**DBT Lipoamide acyltransferase component of branched-chain alpha-keto acid dehydrogenase complex, mitochondrial, Homo sapiens (entries 1 to 283 of 850)**

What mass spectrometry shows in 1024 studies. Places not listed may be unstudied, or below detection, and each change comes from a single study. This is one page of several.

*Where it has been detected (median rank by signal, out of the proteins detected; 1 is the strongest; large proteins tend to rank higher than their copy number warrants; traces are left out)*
  kidney tubulointerstitium [#330 of 6800 (1 study)]
  right atrium [#330 of 5200 (2 studies)]
  left atrium [#340 of 5300 (1 study)]
  prostate tumor orthograft (Homo sapiens with Mus musculus) [#290 of 3000 (1 study)]
  left ventricle [#430 of 5000 (5 studies, 230 to 580)]
  LNCaP cells [#440 of 5000 (8 studies, middle half 390 to 760)]
  interventricular septum [#460 of 5400 (1 study)]
  occipital artery [#420 of 4200 (1 study)]
  CA1 region of hippocampus [#500 of 5300 (1 study)]
  kidney cortex [#480 of 4600 (2 studies, 460 to 500)]
  iPSC-derived cardioids [#480 of 4600 (1 study)]
  RC-K8 cells [#630 of 7800 (1 study)]
  PEO1 cells [#560 of 6300 (1 study)]
  liver spheroids [#440 of 3700 (2 studies, 360 to 520)]
  kidney [#440 of 3200 (7 studies, 280 to 710)]
  heart left ventricle [#440 of 3100 (5 studies, 150 to 640)]
  myocardium [#420 of 2800 (1 study)]
  temporal artery [#520 of 4200 (1 study)]
  hepatocytes [#470 of 3500 (7 studies, 360 to 760)]
  midbrain organoids [#640 of 6300 (1 study)]
  KYSE-270 cells [#740 of 8300 (1 study)]
  proximal tubular epithelial cells [#660 of 6400 (1 study)]
  left ventricle myocardium [#440 of 2700 (3 studies, 240 to 760)]
  prostate cancer organoids [#760 of 7100 (1 study)]
  exocrine pancreas [#690 of 5800 (2 studies, 210 to 1200)]
  Huh7 cells (Homo sapiens with MERS coronavirus) [#800 of 6900 (1 study)]
  hepatocyte spheroids [#550 of 3200 (3 studies, 490 to 950)]
  adrenal medulla [#490 of 2400 (1 study)]
  intestinal organoid monolayers (Homo sapiens with microbial community) [#800 of 6300 (1 study)]
  valve interstitial cells [#880 of 7600 (1 study)]
  prefrontal cortex [#720 of 5000 (2 studies, 550 to 890)]
  adrenal gland [#820 of 6300 (3 studies, 820 to 1800)]
  kidney tubules [#740 of 5000 (1 study)]
  primary hepatocytes [#740 of 4900 (3 studies, 720 to 760)]
  tumor [#830 of 6200 (1 study)]
  liver [#730 of 4700 (20 studies, middle half 650 to 980)]
  skin tumor [#880 of 6500 (1 study)]
  osteoblasts [#930 of 7100 (1 study)]
  heart [#590 of 2800 (5 studies, 420 to 950)]
  adipocytes [#690 of 3700 (2 studies, 630 to 750)]
  sensorimotor cortex [#650 of 3200 (1 study)]
  right ventricle myocardium [#590 of 2600 (1 study)]
  organotypic epidermis [#950 of 6700 (1 study)]
  astrocytes (Homo sapiens with Human immunodeficiency virus 1 with Severe acute respiratory syndrome coronavirus 2) [#880 of 5600 (1 study)]
  cervical squamous cell carcinoma cells [#960 of 6300 (1 study)]
  JJN-3 cells [#1100 of 8400 (1 study)]
  osteosarcoma cells [#1000 of 7100 (1 study)]
  astrocytes (Homo sapiens with Severe acute respiratory syndrome coronavirus 2) [#920 of 5600 (1 study)]
  right atrial appendage [#770 of 3900 (1 study)]
  middle temporal gyrus [#700 of 3200 (1 study)]
  brown adipocytes [#690 of 3100 (1 study)]
  N/TERT-1 keratinocytes [#1100 of 6900 (1 study)]
  HepaRG cells [#600 of 2200 (3 studies, 260 to 770)]
  Purkinje cells [#740 of 3400 (1 study)]
  bone marrow plasma cells [#920 of 4900 (2 studies, 840 to 1000)]
  urothelial cells [#1200 of 7500 (1 study)]
  urothelial cells (Homo sapiens with BK polyomavirus) [#1200 of 7500 (1 study)]
  left atrial appendage [#640 of 2200 (1 study)]
  NCI-H660 cells [#1300 of 9500 (1 study)]
  SGBS preadipocytes [#710 of 2600 (1 study)]
  craniopharyngioma [#850 of 3600 (1 study)]
  astrocytes [#1100 of 5600 (1 study)]
  Panc 10.05 cells [#1000 of 5500 (1 study)]
  prostate [#980 of 4700 (2 studies, 780 to 1200)]
  metastatic pancreatic ductal adenocarcinoma tumor [#1200 of 7000 (1 study)]
  testis [#1100 of 5700 (1 study)]
  OVCAR-3 cells [#1300 of 7300 (3 studies, 920 to 2100)]
  nasal mucosa [#940 of 4000 (1 study)]
  prostate cancer cells [#1300 of 7100 (3 studies, 83 to 1300)]
  thoracic aorta [#1300 of 6800 (1 study)]
  pheochromocytoma cells [#940 of 3600 (1 study)]
  NCI-H1568 cells [#1300 of 7200 (1 study)]
  SaOS-2 cells [#1300 of 7000 (1 study)]
  low-grade serous ovarian carcinoma cell lines [#1200 of 5500 (1 study)]
  SCC-25 cells [#920 of 3300 (1 study)]
  epidermis [#830 of 2600 (1 study)]
  Huh7 cells (Homo sapiens with SARS coronavirus) [#1300 of 6500 (1 study)]
  iPSC-derived endothelial cells [#1300 of 6700 (1 study)]
  giant cell tumor of bone cells [#1400 of 7000 (1 study)]
  retinal pigment epithelium [#1400 of 7100 (1 study)]
  A431 cells [#1300 of 6200 (4 studies, 1100 to 2000)]
  pericytes [#1300 of 6500 (1 study)]
  RH36 cells [#1100 of 4300 (1 study)]
  GSC456 glioblastoma stem cells [#1400 of 7000 (1 study)]
  GP2d cells [#1400 of 6200 (1 study)]
  cardiac organoids [#1300 of 5200 (2 studies, 970 to 1600)]
  temporal cortex [#1200 of 4800 (2 studies, 1100 to 1400)]
  VCaP cells [#1400 of 6300 (2 studies, 1300 to 1500)]
  HPAC cells [#1400 of 6100 (1 study)]
  amygdala [#740 of 1700 (1 study)]
  pericytes (Homo sapiens with Severe acute respiratory syndrome coronavirus 2) [#1400 of 6500 (1 study)]
  NCI-H838 cells [#1000 of 3100 (1 study)]
  Merkel cell carcinoma xenograft tumor (Homo sapiens with Mus musculus) [#1900 of 11000 (1 study)]
  NCI-H929 cells [#1700 of 8500 (1 study)]
  endometrium [#1100 of 4000 (1 study)]
  pericytes (Homo sapiens with Human immunodeficiency virus 1 with Severe acute respiratory syndrome coronavirus 2) [#1500 of 6500 (1 study)]
  BxPC-3 cells [#1100 of 3400 (2 studies)]
  premotor cortex [#1100 of 3700 (1 study)]
  A431/CCKBR cells [#1100 of 3500 (1 study)]
  induced neurons [#1600 of 7600 (3 studies, 1500 to 2700)]
  iPSC-derived cardiomyocytes [#1400 of 6000 (7 studies, 760 to 2700)]
  alveoli [#690 of 1400 (1 study)]
  cerebral cortex [#1400 of 5500 (5 studies, 1000 to 1600)]
  fibroblasts (Homo sapiens with Human betaherpesvirus 5) [#1500 of 6900 (1 study)]
  AMO-1 cells [#1400 of 5300 (1 study)]
  KM12 cells [#1400 of 5500 (2 studies, 400 to 2400)]
  medulla oblongata [#1000 of 2900 (1 study)]
  pancreatic cancer cells [#1500 of 6300 (3 studies, 1200 to 3200)]
  OVCAR-8 cells [#1500 of 6300 (2 studies, 1100 to 1900)]
  induced hepatocytes [#1500 of 5900 (1 study)]
  HCC1937 cells [#1200 of 4100 (1 study)]
  iPSC-derived astrocytes [#1600 of 6800 (4 studies, 840 to 3000)]
  KM12SM cells [#1600 of 6700 (1 study)]
  cancer cell lines [#1600 of 6900 (2 studies)]
  HSC-6 cells [#1100 of 3200 (1 study)]
  synovial membrane [#1600 of 7000 (1 study)]
  THP-1 macrophages (Homo sapiens with Vaccinia virus) [#1700 of 7200 (1 study)]
  brainstem [#1200 of 4000 (1 study)]
  cultured adipocytes [#1500 of 6000 (1 study)]
  LS1034 cells [#1800 of 7900 (1 study)]
  renal proximal tubular epithelial cells [#1700 of 7500 (1 study)]
  bone marrow mesenchymal stem cells [#1500 of 5500 (2 studies, 1300 to 1700)]
  pancreatic tumor [#1800 of 8200 (2 studies, 1300 to 2300)]
  DAOY cells [#1700 of 7000 (1 study)]
  pancreas [#1400 of 4500 (5 studies, 1300 to 2300)]
  nasal epithelium ALI culture (Homo sapiens with Severe acute respiratory syndrome coronavirus 2) [#1400 of 4300 (1 study)]
  OV231 cells [#1800 of 7200 (1 study)]
  colon goblet cells [#1700 of 6800 (1 study)]
  melanoma [#1800 of 7300 (1 study)]
  HBLAK cells [#1000 of 2400 (1 study)]
  T-ALL cells [#1800 of 7500 (1 study)]
  pancreatic β-like cell spheroids [#1000 of 2400 (1 study)]
  HFFF-TERT fibroblasts (Homo sapiens with Human betaherpesvirus 5) [#1800 of 7000 (2 studies, 1700 to 1800)]
  KURAMOCHI cells [#1500 of 5100 (1 study)]
  KM12C cells [#1700 of 6800 (1 study)]
  hippocampus [#1400 of 4100 (4 studies, 650 to 2000)]
  BT-474 cells [#1600 of 5800 (4 studies, 1100 to 2600)]
  LNCaP AI cells [#1700 of 6700 (1 study)]
  OCI-Ly1 cells [#1900 of 7900 (1 study)]
  nasal epithelium ALI culture [#1400 of 4300 (1 study)]
  Ewing sarcoma xenograft tumors (Homo sapiens with Mus musculus) [#1600 of 5600 (1 study)]
  skeletal muscle [#1200 of 2800 (10 studies, middle half 1000 to 1700)]
  skin organoid epidermis [#1800 of 7100 (1 study)]
  T47D cells [#1400 of 4300 (8 studies, middle half 1100 to 1600)]
  myospheres [#1100 of 2500 (1 study)]
  Flp-In T-REx 293 cells [#2000 of 8300 (1 study)]
  skeletal muscle fibers [#1000 of 2300 (6 studies, 680 to 1400)]
  H4 neuroglioma cells [#1300 of 3500 (1 study)]
  renal proximal tubular epithelial cells (Homo sapiens with BK polyomavirus) [#1900 of 7500 (1 study)]
  blood platelets [#1300 of 3700 (2 studies, 1100 to 1600)]
  OVSAHO cells [#1500 of 5000 (1 study)]
  acute myeloid leukemia cells [#1400 of 4300 (1 study)]
  hippocampal graft (Homo sapiens with Mus musculus) [#1900 of 7600 (1 study)]
  Ishikawa cells [#1600 of 5400 (2 studies, 1100 to 2100)]
  iPSC-derived cardiac cells [#1800 of 6800 (1 study)]
  synovial fibroblasts [#1700 of 6000 (1 study)]
  kidney tubular epithelial cells [#2100 of 9200 (1 study)]
  esophagus [#1700 of 5800 (3 studies, 600 to 1900)]
  mobilized peripheral blood CD34+ cells [#2000 of 8300 (1 study)]
  peripheral blood mononuclear cells [#1700 of 6100 (4 studies, 1100 to 2900)]
  luminal progenitor cells [#1700 of 5800 (1 study)]
  SU.86.86 cells [#2000 of 7900 (1 study)]
  olfactory bulb [#1200 of 3000 (2 studies, 1100 to 1300)]
  parietal cortex [#1400 of 3700 (1 study)]
  leukemic stem/progenitor cells [#2000 of 7800 (1 study)]
  ovarian tumor [#1900 of 7300 (3 studies, 1500 to 2300)]
  intestinal epithelial cell monolayers [#1700 of 5500 (1 study)]
  SW1710 cells [#1100 of 2500 (1 study)]
  BE(2)-C cells [#2000 of 7400 (1 study)]
  differentiated neurons [#1300 of 3200 (1 study)]
  bronchial epithelial cells [#1500 of 4600 (2 studies, 1300 to 1800)]
  bronchoalveolar lavage fluid [#1500 of 4600 (1 study)]
  colon organoids [#2000 of 7500 (1 study)]
  iPSC-derived retinal pigment epithelium [#2000 of 7600 (1 study)]
  choroid plexus organoids [#1800 of 6300 (1 study)]
  pancreatic neuroendocrine neoplasm [#1900 of 7000 (1 study)]
  LP-1 cells [#2100 of 8100 (1 study)]
  epidermal keratinocytes [#1300 of 3400 (2 studies, 1300 to 1400)]
  gastric cancer cell lines [#2000 of 7500 (1 study)]
  RD cells [#2000 of 7700 (2 studies, 1400 to 2700)]
  Caco-2 cells [#1700 of 5200 (3 studies, 1500 to 2100)]
  MDA-MB-468 cells [#1800 of 6200 (4 studies, 1300 to 2200)]
  head and neck squamous cell carcinoma tumor [#2200 of 9200 (1 study)]
  OECM-1 cells [#1900 of 6700 (1 study)]
  brain [#1600 of 4700 (5 studies, 1200 to 2800)]
  imBMEP-A cells [#1400 of 3500 (1 study)]
  subcutaneous adipose tissue [#1500 of 3900 (3 studies, 1300 to 2000)]
  dentate gyrus [#1600 of 4900 (1 study)]
  prostate tumor xenograft [#920 of 1500 (1 study)]
  D283 Med cells [#2300 of 9600 (1 study)]
  pancreatic islets [#1600 of 4700 (3 studies, 500 to 1900)]
  HaCaT cells (Homo sapiens with Human alphaherpesvirus 1) [#1800 of 5800 (1 study)]
  BT-549 cells [#2000 of 7000 (3 studies, 1100 to 2000)]
  mesenchymal stem cells [#1900 of 6300 (3 studies, 1300 to 3600)]
  EBC-1 cells [#1700 of 5000 (2 studies, 1200 to 2200)]
  THP-1 macrophages [#1700 of 4800 (8 studies, middle half 1300 to 2400)]
  KCNR cells [#2200 of 8700 (1 study)]
  dorsolateral prefrontal cortex [#1300 of 2800 (1 study)]
  muscle-tendon tissue [#1300 of 3000 (1 study)]
  frontal cortex [#1500 of 3900 (4 studies, 810 to 2100)]
  cerebellum [#1500 of 3700 (5 studies, 910 to 1600)]
  breast tumor [#1600 of 4600 (5 studies, 600 to 3000)]
  COR-L24 cells [#2200 of 8500 (1 study)]
  fibroblasts (Homo sapiens with human cytomegalovirus) [#2000 of 6600 (1 study)]
  transplanted colon organoids [#1700 of 4700 (1 study)]
  mitral valve [#1300 of 3000 (1 study)]
  Ramos cells [#2000 of 6600 (3 studies, 1200 to 2700)]
  BT-20 cells [#1900 of 6000 (2 studies, 1600 to 2200)]
  cortical organoids [#1700 of 4900 (4 studies, 1300 to 2300)]
  pancreatic stroma [#1100 of 2000 (1 study)]
  ovarian carcinoma [#1600 of 4400 (1 study)]
  type 1 skeletal muscle fibers [#1100 of 1900 (1 study)]
  thyroid gland [#1600 of 4100 (2 studies, 1500 to 1600)]
  entorhinal cortex [#1700 of 4800 (1 study)]
  type 2 skeletal muscle fibers [#1100 of 1900 (1 study)]
  epidermis of skin equivalent [#1500 of 3700 (1 study)]
  A549 cells (Homo sapiens with Influenza A virus) [#2300 of 8600 (3 studies, 2200 to 3400)]
  B cells [#1700 of 4900 (2 studies, 1600 to 1900)]
  mammary xenograft tumor (Homo sapiens with Mus musculus) [#2300 of 8100 (1 study)]
  placenta barrier model [#2100 of 7000 (1 study)]
  BT12 cells [#1200 of 2400 (1 study)]
  2-cell embryo [#2000 of 6100 (1 study)]
  granulosa cells [#1600 of 4000 (4 studies, 1200 to 3400)]
  iPSC-derived neural cells [#2300 of 8300 (1 study)]
  enteroids [#2000 of 6300 (1 study)]
  SK-MEL-28 cells [#2600 of 11000 (1 study)]
  pancreatic duct-like organoids [#1800 of 5200 (2 studies, 1700 to 2000)]
  Huh7 cells (Homo sapiens with Severe acute respiratory syndrome coronavirus 2) [#2000 of 5900 (2 studies)]
  CD4+CCR6+ T cells [#1800 of 5000 (1 study)]
  stem cell-derived cardiomyocyte aggregates [#1600 of 4000 (1 study)]
  bronchial epithelial cells (Homo sapiens with Severe acute respiratory syndrome-related coronavirus) [#1900 of 5400 (1 study)]
  bronchial epithelial cells (Homo sapiens with Severe acute respiratory syndrome coronavirus 2) [#1900 of 5400 (1 study)]
  LGG275 astrocytoma cells [#1900 of 5300 (1 study)]
  22Rv1 cells [#1800 of 5100 (8 studies, middle half 1600 to 2300)]
  KMS-34 cells [#1800 of 4700 (1 study)]
  bile duct [#1800 of 4600 (1 study)]
  RKO cells [#2000 of 5900 (7 studies, 1500 to 3100)]
  chronic lymphocytic leukemia cells [#1600 of 3800 (3 studies, 1200 to 2100)]
  SK-MEL-239 cells [#1800 of 4700 (1 study)]
  LS180 cells [#2700 of 11000 (1 study)]
  DKFZ-BT66 cells [#2000 of 5700 (1 study)]
  visceral adipose tissue [#1300 of 2400 (2 studies, 1200 to 1400)]
  SK-BR-3 cells [#1900 of 5600 (3 studies, 1600 to 2200)]
  stem cell-derived islets [#1800 of 4700 (1 study)]
  keratinocytes [#1700 of 4200 (4 studies, 1100 to 2300)]
  UPMM3 cells [#1500 of 3200 (1 study)]
  breast [#2100 of 6600 (2 studies, 2000 to 2200)]
  SW620 cells [#2200 of 6800 (3 studies, 1900 to 2400)]
  induced pluripotent stem cells [#2300 of 7300 (17 studies, middle half 2000 to 3000)]
  white matter [#1900 of 5200 (2 studies)]
  MDA-MB-415 cells [#1700 of 4000 (1 study)]
  RT-112 cells [#1300 of 2600 (1 study)]
  iPSC-derived dopaminergic neurons [#2500 of 8800 (1 study)]
  embryonic stem cells [#2200 of 7100 (6 studies, 1800 to 4200)]
  trophectoderm-like cells [#2500 of 8600 (1 study)]
  NALM-6 cells [#2400 of 8100 (1 study)]
  CD34+ hematopoietic stem/progenitor cells [#2200 of 7000 (1 study)]
  trophoblast stem cells [#1900 of 5200 (2 studies, 1800 to 2000)]
  A-498 cells [#2300 of 7400 (1 study)]
  jejunal enterocytes [#2100 of 6200 (1 study)]
  MCF10A cells [#2100 of 6300 (7 studies, 1400 to 2900)]
  medulloblastoma tumor [#2400 of 8300 (1 study)]
  HaCaT cells [#1900 of 4900 (6 studies, 1100 to 2600)]
  OPM-2 cells [#2400 of 8100 (1 study)]
  occipital cortex [#1700 of 3800 (1 study)]
  Hs 578T cells [#2100 of 5800 (1 study)]
  iPSC-derived neurons [#2200 of 6800 (6 studies, 680 to 3000)]
  HEK293T cells (Homo sapiens with Severe acute respiratory syndrome coronavirus 2) [#2000 of 5200 (1 study)]
  HMC3 cells [#2500 of 8100 (2 studies, 2200 to 2700)]
  T cells [#1800 of 4600 (4 studies, 1300 to 2300)]
  medulloblastoma [#2400 of 7700 (2 studies)]
  HK-2 cells [#1900 of 4600 (2 studies, 1500 to 2300)]
  cerebral organoids [#2200 of 6100 (7 studies, 1200 to 3000)]
  PC-3 cells [#2300 of 6900 (7 studies, 1900 to 3000)]
  Huh7 cells [#2400 of 7300 (10 studies, middle half 1300 to 3000)]
  UPMM2 cells [#1500 of 3000 (1 study)]
  KM12L4a cells [#2100 of 5600 (1 study)]
  articular chondrocytes [#2400 of 7200 (1 study)]
  PeTa cells [#1700 of 3700 (1 study)]
  AsPC-1 cells [#2300 of 6700 (1 study)]
  H460 cells [#2300 of 6500 (1 study)]
  ME-1 cells [#2100 of 5800 (1 study)]
  fibroblastic foci [#1500 of 2700 (1 study)]